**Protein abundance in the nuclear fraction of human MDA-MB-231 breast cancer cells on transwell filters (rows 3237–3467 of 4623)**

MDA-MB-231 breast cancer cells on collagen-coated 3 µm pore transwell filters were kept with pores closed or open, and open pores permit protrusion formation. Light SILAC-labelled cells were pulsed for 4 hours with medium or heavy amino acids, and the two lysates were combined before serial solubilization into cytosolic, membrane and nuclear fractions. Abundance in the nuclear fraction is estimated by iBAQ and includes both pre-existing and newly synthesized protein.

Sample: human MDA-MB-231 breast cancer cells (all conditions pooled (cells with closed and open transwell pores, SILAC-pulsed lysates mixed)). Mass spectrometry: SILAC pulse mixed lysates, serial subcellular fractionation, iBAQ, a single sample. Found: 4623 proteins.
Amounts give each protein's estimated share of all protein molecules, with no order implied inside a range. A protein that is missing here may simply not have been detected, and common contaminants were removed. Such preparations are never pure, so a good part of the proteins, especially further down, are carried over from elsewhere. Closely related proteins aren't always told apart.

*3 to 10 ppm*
* AAGAB – Alpha- and gamma-adaptin-binding protein p34: usual location: cytoplasm and cytosol
* ADAM10 – Disintegrin and metalloproteinase domain-containing protein 10: usual location: cell membrane and Golgi
* ADGRG1 – Adhesion G-protein coupled receptor G1: usual location: cell membrane and secreted
* ADPRS – ADP-ribosylhydrolase ARH3: usual location: nucleus and cytoplasm
* AFG2A – ATPase family gene 2 protein homolog A: usual location: cytoplasm and mitochondrion
* AGK – Acylglycerol kinase, mitochondrial: usual location: mitochondrion
* AHNAK2 – Protein AHNAK2: usual location: nucleus
* AKT1 – RAC-alpha serine/threonine-protein kinase: usual location: cytoplasm and nucleus
* ALDH1B1 – Aldehyde dehydrogenase X, mitochondrial: usual location: mitochondrion
* ANKHD1 – Ankyrin repeat and KH domain-containing protein 1: usual location: cytoplasm
* ARR3 – Arrestin-C: usual location: photoreceptor inner segment and cell projection
* ARRB1 – Beta-arrestin-1: usual location: cytoplasm and nucleus
* ATG5 – Autophagy protein 5: usual location: cytoplasm and preautophagosomal structure membrane
* ATP2C1 – Calcium-transporting ATPase type 2C member 1: usual location: Golgi
* ATXN3 – Ataxin-3: usual location: nucleus and lysosome
* B3GAT3 – Galactosylgalactosylxylosylprotein 3-beta-glucuronosyltransferase 3: usual location: Golgi
* BBX – HMG box transcription factor BBX: usual location: nucleus
* BCAR1 – Breast cancer anti-estrogen resistance protein 1: usual location: cell junction and focal adhesion
* BLVRA – Biliverdin reductase A: usual location: cytoplasm and cytosol
* BRD8 – Bromodomain-containing protein 8: usual location: nucleus
* CAMK2G – Calcium/calmodulin-dependent protein kinase type II subunit gamma: usual location: sarcoplasmic reticulum membrane
* CD58 – Lymphocyte function-associated antigen 3: usual location: cell membrane
* CDCP1 – CUB domain-containing protein 1: usual location: cell membrane and secreted
* CDS2 – Phosphatidate cytidylyltransferase 2: usual location: endoplasmic reticulum
* CFAP298 – Cilia- and flagella-associated protein 298: usual location: cytoplasm and cytoskeleton
* CHCHD6 – MICOS complex subunit MIC25: usual location: mitochondrion
* CIAPIN1 – Anamorsin: usual location: cytoplasm and nucleus
* CNOT3 – CCR4-NOT transcription complex subunit 3: usual location: cytoplasm and nucleus
* CNOT7 – CCR4-NOT transcription complex subunit 7: usual location: nucleus and cytoplasm
* CNST – Consortin: usual location: cell membrane and Golgi
* COG2 – Conserved oligomeric Golgi complex subunit 2: usual location: Golgi
* CPPED1 – Serine/threonine-protein phosphatase CPPED1: usual location: cytoplasm
* CTTNBP2NL – CTTNBP2 N-terminal-like protein: usual location: cell projection and lamellipodium
* CYP1B1 – Cytochrome P450 1B1: usual location: endoplasmic reticulum and microsome membrane
* DCAF16 – DDB1- and CUL4-associated factor 16: usual location: nucleus
* DHRS4 – Dehydrogenase/reductase SDR family member 4: usual location: peroxisome and nucleus
* DIAPH3 – Protein diaphanous homolog 3: usual location: cytoplasm and nucleus
* DSN1 – Kinetochore-associated protein DSN1 homolog: usual location: nucleus and chromosome
* ECSIT – Evolutionarily conserved signaling intermediate in Toll pathway, mitochondrial: usual location: cytoplasm and nucleus
* EFL1 – Elongation factor-like GTPase 1
* ELF2 – ETS-related transcription factor Elf-2: usual location: nucleus
* ELP3 – Elongator complex protein 3: usual location: cytoplasm and nucleus
* EPHB2 – Ephrin type-B receptor 2: usual location: cell membrane and cell projection
* ESAM – Endothelial cell-selective adhesion molecule: usual location: cell junction and adherens junction
* EVI5L – EVI5-like protein
* FAM111A – Serine protease FAM111A: usual location: nucleus and chromosome
* FRMD6 – FERM domain-containing protein 6: usual location: cytoplasm and cell membrane
* GNL3L – Guanine nucleotide-binding protein-like 3-like protein: usual location: nucleus and nucleolus
* GOLGA3 – Golgin subfamily A member 3: usual location: cytoplasm and Golgi
* GTF2B – Transcription initiation factor IIB: usual location: nucleus and chromosome
* GYS1 – Glycogen [starch] synthase, muscle
* HAUS5 – HAUS augmin-like complex subunit 5: usual location: cytoplasm and cytoskeleton
* HECTD1 – E3 ubiquitin-protein ligase HECTD1
* HIP1 – Huntingtin-interacting protein 1: usual location: cytoplasm and nucleus
* HLTF – Helicase-like transcription factor: usual location: cytoplasm and nucleus
* HOMER3 – Homer protein homolog 3: usual location: cytoplasm and postsynaptic density
* IDH3B – Isocitrate dehydrogenase [NAD] subunit beta, mitochondrial: usual location: mitochondrion
* INTS1 – Integrator complex subunit 1: usual location: nucleus
* INTS4 – Integrator complex subunit 4: usual location: nucleus and cytoplasm
* KDM4B – Lysine-specific demethylase 4B: usual location: nucleus
* LIG4 – DNA ligase 4: usual location: nucleus
* LPCAT4 – Lysophospholipid acyltransferase LPCAT4: usual location: endoplasmic reticulum
* MARS2 – Methionine--tRNA ligase, mitochondrial: usual location: mitochondrion
* MEA1 – Male-enhanced antigen 1
* MGRN1 – E3 ubiquitin-protein ligase MGRN1: usual location: early endosome and cytoplasm
* MICU2 – Calcium uptake protein 2, mitochondrial: usual location: mitochondrion
* MORC2 – ATPase MORC2: usual location: nucleus and cytoplasm
* MPDZ – Multiple PDZ domain protein: usual location: cell membrane and apical cell membrane
* MRPL20 – Large ribosomal subunit protein bL20m: usual location: mitochondrion
* MRPL23 – Large ribosomal subunit protein uL23m: usual location: mitochondrion
* MRPL38 – Large ribosomal subunit protein mL38: usual location: mitochondrion
* MRPL46 – Large ribosomal subunit protein mL46: usual location: mitochondrion
* MRPS25 – Small ribosomal subunit protein mS25: usual location: mitochondrion
* MRPS31 – Small ribosomal subunit protein mS31: usual location: mitochondrion
* MTMR12 – Myotubularin-related protein 12: usual location: cytoplasm and sarcoplasmic reticulum
* NAA10 – N-alpha-acetyltransferase 10: usual location: cytoplasm and nucleus
* NAA40 – N-alpha-acetyltransferase 40: usual location: cytoplasm and nucleus
* NDE1 – Nuclear distribution protein nudE homolog 1: usual location: cytoplasm and cytoskeleton
* NECAP1 – Adaptin ear-binding coat-associated protein 1: usual location: cytoplasmic vesicle and clathrin-coated vesicle membrane
* NFKBIE – NF-kappa-B inhibitor epsilon: usual location: cytoplasm
* NSDHL – Sterol-4-alpha-carboxylate 3-dehydrogenase, decarboxylating: usual location: endoplasmic reticulum and lipid droplet
* NT5DC3 – 5'-nucleotidase domain-containing protein 3
* NUB1 – NEDD8 ultimate buster 1: usual location: nucleus
* OCRL – Inositol polyphosphate 5-phosphatase OCRL: usual location: cytoplasmic vesicle and phagosome membrane
* OGA – Protein O-GlcNAcase: usual location: nucleus and cytoplasm
* OXSM – 3-oxoacyl-[acyl-carrier-protein] synthase, mitochondrial: usual location: mitochondrion
* P3H1 – Prolyl 3-hydroxylase 1: usual location: endoplasmic reticulum and secreted
* PCIF1 – mRNA (2'-O-methyladenosine-N(6)-)-methyltransferase: usual location: nucleus
* PFDN5 – Prefoldin subunit 5: usual location: nucleus and cytoplasm
* PGM2 – Phosphopentomutase: usual location: cytoplasm and cytosol
* PHLDB1 – Pleckstrin homology-like domain family B member 1
* PLCG1 – 1-phosphatidylinositol 4,5-bisphosphate phosphodiesterase gamma-1: usual location: cell projection and lamellipodium
* PLXNA1 – Plexin-A1: usual location: cell membrane
* PPP1R7 – Protein phosphatase 1 regulatory subunit 7: usual location: nucleus
* PPP2R1B – Serine/threonine-protein phosphatase 2A 65 kDa regulatory subunit A beta isoform
* PPP4R3A – Serine/threonine-protein phosphatase 4 regulatory subunit 3A: usual location: cytoplasm and cytoskeleton
* PRKACA/PRKACB – cAMP-dependent protein kinase catalytic subunit alpha: usual location: cytoplasm and cell membrane
* PRPF18 – Pre-mRNA-splicing factor 18: usual location: nucleus
* PTGES2 – Prostaglandin E synthase 2: usual location: Golgi and cytoplasm
* PTPMT1 – Phosphatidylglycerophosphatase and protein-tyrosine phosphatase 1: usual location: mitochondrion
* RAB12 – Ras-related protein Rab-12: usual location: recycling endosome membrane and lysosome
* RASA1 – Ras GTPase-activating protein 1: usual location: cytoplasm
* RCE1 – CAAX prenyl protease 2: usual location: endoplasmic reticulum
* REPS1 – RalBP1-associated Eps domain-containing protein 1: usual location: membrane and clathrin-coated pit
* RMC1 – Regulator of MON1-CCZ1 complex: usual location: lysosome and late endosome membrane
* RP2 – Protein XRP2: usual location: cell membrane and cell projection
* RUFY2 – RUN and FYVE domain-containing protein 2: usual location: nucleus
* SEC23IP – SEC23-interacting protein: usual location: cytoplasmic vesicle and copii-coated vesicle membrane
* SFT2D3 – Vesicle transport protein SFT2C: usual location: membrane
* SHCBP1 – SHC SH2 domain-binding protein 1: usual location: midbody and cytoplasm
* SIN3B – Paired amphipathic helix protein Sin3b: usual location: nucleus
* SIRT2 – NAD-dependent protein deacetylase sirtuin-2: usual location: nucleus and cytoplasm
* SMAP – Small acidic protein
* SPAG1 – Sperm-associated antigen 1: usual location: cytoplasm and dynein axonemal particle
* SPECC1 – Cytospin-B: usual location: nucleus and membrane
* SRCAP – Helicase SRCAP: usual location: nucleus
* SRFBP1 – Serum response factor-binding protein 1: usual location: cytoplasm and perinuclear region
* SSU72 – RNA polymerase II subunit A C-terminal domain phosphatase SSU72: usual location: nucleus and cytoplasm
* STAT6 – Signal transducer and activator of transcription 6: usual location: cytoplasm and nucleus
* STUB1 – E3 ubiquitin-protein ligase CHIP: usual location: cytoplasm and nucleus
* STX12 – Syntaxin-12: usual location: endosome membrane and Golgi
* STX6 – Syntaxin-6: usual location: Golgi and recycling endosome membrane
* SUCLG2 – Succinate--CoA ligase [GDP-forming] subunit beta, mitochondrial: usual location: mitochondrion
* SURF1 – Surfeit locus protein 1: usual location: mitochondrion
* SYTL4 – Synaptotagmin-like protein 4: usual location: membrane and cell membrane
* TACO1 – Translational activator of cytochrome c oxidase 1: usual location: mitochondrion
* TDRD7 – Tudor domain-containing protein 7: usual location: cytoplasm
* TEAD1 – Transcriptional enhancer factor TEF-1: usual location: nucleus
* TFB2M – Dimethyladenosine transferase 2, mitochondrial: usual location: mitochondrion
* THAP12 – 52 kDa repressor of the inhibitor of the protein kinase
* TJAP1 – Tight junction-associated protein 1: usual location: Golgi and cell junction
* TMEM59 – Transmembrane protein 59: usual location: late endosome membrane and lysosome
* TP53I11 – Tumor protein p53-inducible protein 11
* TRUB1 – Pseudouridylate synthase TRUB1: usual location: nucleus and cytoplasm
* UPF3B – Regulator of nonsense transcripts 3B: usual location: nucleus and cytoplasm
* UQCRFS1 – Cytochrome b-c1 complex subunit Rieske, mitochondrial: usual location: mitochondrion
* URB1 – Nucleolar pre-ribosomal-associated protein 1: usual location: nucleus and nucleolus
* URI1 – Unconventional prefoldin RPB5 interactor 1: usual location: nucleus and cytoplasm
* USP24 – Ubiquitin carboxyl-terminal hydrolase 24
* VCPIP1 – Deubiquitinating protein VCPIP1: usual location: nucleus and cytoplasm
* VPS11 – Vacuolar protein sorting-associated protein 11 homolog: usual location: endosome and late endosome membrane
* VPS18 – Vacuolar protein sorting-associated protein 18 homolog: usual location: late endosome membrane and lysosome
* VPS52 – Vacuolar protein sorting-associated protein 52 homolog: usual location: Golgi and endosome membrane
* WDR48 – WD repeat-containing protein 48: usual location: nucleus and cytoplasm
* XPOT – Exportin-T: usual location: nucleus and cytoplasm
* ZFC3H1 – Zinc finger C3H1 domain-containing protein: usual location: nucleus
* ZHX1 – Zinc fingers and homeoboxes protein 1: usual location: nucleus
* ZMYM4 – Zinc finger MYM-type protein 4
* ZZZ3 – ZZ-type zinc finger-containing protein 3: usual location: nucleus

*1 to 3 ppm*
* ACSL1 – Long-chain-fatty-acid--CoA ligase 1: usual location: mitochondrion and peroxisome
* AHR – Aryl hydrocarbon receptor: usual location: cytoplasm and nucleus
* ALG1 – Chitobiosyldiphosphodolichol beta-mannosyltransferase: usual location: endoplasmic reticulum
* ANAPC5 – Anaphase-promoting complex subunit 5: usual location: nucleus and cytoplasm
* ANKMY2 – Ankyrin repeat and MYND domain-containing protein 2: usual location: cell projection and cilium
* AP1G2 – AP-1 complex subunit gamma-like 2: usual location: Golgi and cytoplasmic vesicle membrane
* ARFGEF2 – Brefeldin A-inhibited guanine nucleotide-exchange protein 2: usual location: cytoplasm and membrane
* ARIH1 – E3 ubiquitin-protein ligase ARIH1: usual location: cytoplasm and nucleus
* ASAP3 – Arf-GAP with SH3 domain, ANK repeat and PH domain-containing protein 3: usual location: cytoplasm
* ATM – Serine-protein kinase ATM: usual location: nucleus and cytoplasmic vesicle
* CC2D1B – Coiled-coil and C2 domain-containing protein 1B: usual location: nucleus
* CCDC9 – Coiled-coil domain-containing protein 9
* CENPX – Centromere protein X: usual location: nucleus and chromosome
* CEP44 – Centrosomal protein of 44 kDa: usual location: cytoplasm and cytoskeleton
* CHMP1B – Charged multivesicular body protein 1b: usual location: cytoplasm and cytosol
* CKAP2 – Cytoskeleton-associated protein 2: usual location: cytoplasm and cytoskeleton
* CPD – Carboxypeptidase D: usual location: cell membrane
* DCP1A – mRNA-decapping enzyme 1A: usual location: cytoplasm and p-body
* DDI2 – Protein DDI1 homolog 2: usual location: cytoplasm and cytosol
* DDX19A/DDX19B – ATP-dependent RNA helicase DDX19A: usual location: cytoplasm and nucleus
* DNPH1 – 5-hydroxymethyl-dUMP N-hydrolase: usual location: cytoplasm and nucleus
* EEA1 – Early endosome antigen 1: usual location: cytoplasm and early endosome membrane
* EPS8 – Epidermal growth factor receptor kinase substrate 8: usual location: cytoplasm and cell cortex
* ERBIN – Erbin: usual location: cell junction and hemidesmosome
* FBXO6 – F-box only protein 6: usual location: cytoplasm
* FOXP1 – Forkhead box protein P1: usual location: nucleus
* GALNT4 – Polypeptide N-acetylgalactosaminyltransferase 4: usual location: Golgi
* GALNT6 – Polypeptide N-acetylgalactosaminyltransferase 6: usual location: Golgi
* GAS2L1 – GAS2-like protein 1: usual location: cytoplasm and cytoskeleton
* GGA3 – ADP-ribosylation factor-binding protein GGA3: usual location: Golgi and endosome membrane
* GPX1 – Glutathione peroxidase 1: usual location: cytoplasm and mitochondrion
* IRS1 – Insulin receptor substrate 1: usual location: cytoplasm and nucleus
* KIAA1191 – Putative monooxygenase p33MONOX: usual location: cytoplasm
* KIF13B – Kinesin-like protein KIF13B: usual location: cytoplasm and cytoskeleton
* KIF15 – Kinesin-like protein KIF15: usual location: cytoplasm and cytoskeleton
* KIF3A – Kinesin-like protein KIF3A: usual location: cytoplasm and cytoskeleton
* LDLR – Low-density lipoprotein receptor: usual location: cell membrane and membrane
* LIN9 – Protein lin-9 homolog: usual location: nucleus and nucleoplasm
* LLGL1 – Lethal(2) giant larvae protein homolog 1: usual location: early endosome membrane and Golgi
* LRCH1 – Leucine-rich repeat and calponin homology domain-containing protein 1: usual location: cytoplasm
* LRP10 – Low-density lipoprotein receptor-related protein 10: usual location: membrane and coated pit
* LSG1 – Large subunit GTPase 1 homolog: usual location: cytoplasm and endoplasmic reticulum
* MARK3 – MAP/microtubule affinity-regulating kinase 3: usual location: cell membrane and cell projection
* MED12 – Mediator of RNA polymerase II transcription subunit 12: usual location: nucleus
* MIER1 – Mesoderm induction early response protein 1: usual location: nucleus and cytoplasm
* MRPL37 – Large ribosomal subunit protein mL37: usual location: mitochondrion
* MRPL53 – Large ribosomal subunit protein mL53: usual location: mitochondrion
* MRPS5 – Small ribosomal subunit protein uS5m: usual location: mitochondrion
* NABP2 – SOSS complex subunit B1: usual location: nucleus
* NFIB – Nuclear factor 1 B-type: usual location: nucleus
* PAXIP1 – PAX-interacting protein 1: usual location: nucleus and chromosome
* PCF11 – Pre-mRNA cleavage complex 2 protein Pcf11: usual location: nucleus
* PHKG2 – Phosphorylase b kinase gamma catalytic chain, liver/testis isoform
* PPCS – Phosphopantothenate--cysteine ligase
* PPP1R21 – Protein phosphatase 1 regulatory subunit 21: usual location: early endosome
* PPP2R5A – Serine/threonine-protein phosphatase 2A 56 kDa regulatory subunit alpha isoform: usual location: cytoplasm and nucleus
* PRKAG1 – 5'-AMP-activated protein kinase subunit gamma-1
* RAB5B – Ras-related protein Rab-5B: usual location: cell membrane and early endosome membrane
* RSPRY1 – RING finger and SPRY domain-containing protein 1: usual location: secreted
* SAMD1 – Sterile alpha motif domain-containing protein 1: usual location: nucleus and chromosome
* SLC25A29 – Mitochondrial basic amino acids transporter: usual location: mitochondrion
* SLFN5 – Schlafen family member 5
* SPAG5 – Sperm-associated antigen 5: usual location: cytoplasm and cytoskeleton
* STAM – Signal transducing adapter molecule 1: usual location: cytoplasm and early endosome membrane
* TBC1D5 – TBC1 domain family member 5: usual location: endosome membrane and cytoplasmic vesicle
* TBP/TBPL2 – TATA-box-binding protein: usual location: nucleus
* TELO2 – Telomere length regulation protein TEL2 homolog: usual location: cytoplasm and membrane
* TIMM21 – Mitochondrial import inner membrane translocase subunit Tim21: usual location: mitochondrion
* TM9SF3 – Transmembrane 9 superfamily member 3: usual location: membrane
* TNFAIP8 – Tumor necrosis factor alpha-induced protein 8: usual location: cytoplasm
* TNFSF10 – Tumor necrosis factor ligand superfamily member 10: usual location: cell membrane and secreted
* TRAPPC5 – Trafficking protein particle complex subunit 5: usual location: Golgi and endoplasmic reticulum
* UCKL1 – Uridine-cytidine kinase-like 1: usual location: cytoplasm and nucleus
* UFSP2 – Ufm1-specific protease 2: usual location: endoplasmic reticulum and cytoplasm
* UQCC3 – Ubiquinol-cytochrome-c reductase complex assembly factor 3: usual location: mitochondrion
* VMA12 – Vacuolar ATPase assembly protein VMA12: usual location: cytoplasmic vesicle and copi-coated vesicle membrane
* ZBTB21 – Zinc finger and BTB domain-containing protein 21: usual location: nucleus
* ZBTB38 – Zinc finger and BTB domain-containing protein 38: usual location: nucleus and chromosome
* ZDHHC13 – Palmitoyltransferase ZDHHC13: usual location: Golgi and cytoplasmic vesicle membrane
* ZNF511 – Zinc finger protein 511: usual location: nucleus
* ZNF800 – Zinc finger protein 800: usual location: nucleus
* ZWILCH – Protein zwilch homolog: usual location: chromosome and centromere